# nudF – ADP-ribose pyrophosphatase, Escherichia coli

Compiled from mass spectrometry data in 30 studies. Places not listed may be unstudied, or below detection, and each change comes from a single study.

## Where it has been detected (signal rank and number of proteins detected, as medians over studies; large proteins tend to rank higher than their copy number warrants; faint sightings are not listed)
- cultured cells (Escherichia coli with Escherichia virus T7)  rank 830 of 2700 (1 study)
- cultured cells  rank 1200 of 2100 (27 studies, middle half 1000 to 1300)
- biofilm  rank 1400 of 2400 (1 study)
- cultured cells (Escherichia coli with Escherichia phage hildybeyeler)  rank 1700 of 2400 (1 study)

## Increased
- nitroxoline-resistant mutant M7 vs wild type, in Escherichia coli ATCC 25922 grown to early stationary phase in Mueller-Hinton broth: 1.7× (n=4)

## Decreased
- tolC ybjP double deletion vs wild type, exponential phase, in Escherichia coli BW25113 cells grown in Mueller Hinton broth, exponential phase: 2× (n=3)
- tolC ybjP double deletion vs wild type, stationary phase, in Escherichia coli BW25113 cells grown in Mueller Hinton broth, stationary phase: 2.7× (n=3)